LPE-N (FA 18:2)18:2

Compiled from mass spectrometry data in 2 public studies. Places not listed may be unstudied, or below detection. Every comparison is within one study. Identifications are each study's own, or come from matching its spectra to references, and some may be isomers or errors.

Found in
* whole body (Haemonchus contortus): 1 study
* intestinal lumen (Homo sapiens): 1 study
* stool (Homo sapiens): 1 study